**Escherichia coli tRNA1(Val) (adenine(37)-N6)-methyltransferase (yfiC)**

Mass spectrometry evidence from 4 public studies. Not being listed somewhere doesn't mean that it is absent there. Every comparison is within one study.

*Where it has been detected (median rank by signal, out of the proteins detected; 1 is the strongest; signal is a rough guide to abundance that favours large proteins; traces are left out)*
cultured cells; no. 1500 of 2600 (2 studies, 1400 to 1700)
cultured cells (Escherichia coli with Escherichia virus T7); no. 1900 of 2700 (1 study)

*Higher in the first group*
aerobic vs anaerobic growth, wild type [uropathogenic Escherichia coli CFT073 cells grown in MOPS glucose minimal medium]: 1.8-fold (n=3)